**Bordetella pertussis Peptide chain release factor 1 (prfA)**

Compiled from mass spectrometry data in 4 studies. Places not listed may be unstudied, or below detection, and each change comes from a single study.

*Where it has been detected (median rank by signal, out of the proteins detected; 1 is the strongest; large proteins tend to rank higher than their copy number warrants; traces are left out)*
* cultured cells  rank 850 of 1500 (3 studies, 560 to 1500)

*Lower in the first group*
* iron-depleted vs iron-replete medium, wild type, in Bordetella pertussis Tohama I cultured in Steiner-Scholte medium: quantified only in WT iron-replete (n=4)
* iron-depleted vs iron-replete medium, hfq mutant, in Bordetella pertussis Tohama I cultured in Steiner-Scholte medium: quantified only in hfq mutant iron-replete (n=4)